# ACBP3 – Acyl-CoA-binding domain-containing protein 3 in Arabidopsis thaliana

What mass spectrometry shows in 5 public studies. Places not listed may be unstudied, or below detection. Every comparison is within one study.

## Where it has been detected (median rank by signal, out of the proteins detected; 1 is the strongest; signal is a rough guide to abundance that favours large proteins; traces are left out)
seedling | rank 3400 of 5000 (1 study)

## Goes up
light-grown vs dark-grown, in Arabidopsis thaliana cell suspension cultures: quantified only in light (n=4)
carbon starvation vs control with carbon, in atg5 knockout, in Arabidopsis thaliana plants: 32× (n=4)
carbon starvation vs control with carbon, in atg7 knockout, in Arabidopsis thaliana plants: 23× (n=4)
carbon starvation vs control with carbon, in atg8 nine-gene mutant, in Arabidopsis thaliana plants: 19× (n=4)

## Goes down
lon1-1 mutant vs wild type Col-0, in 8-day-old dark-grown seedlings of Arabidopsis thaliana: 5.6× (n=3)

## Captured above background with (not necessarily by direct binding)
CASP1-TurboID vs plasma membrane TurboID (SYP122), in streptavidin pull-downs from roots of Arabidopsis thaliana seedlings fed biotin: quantified only in CASP1-TurboID (n=3)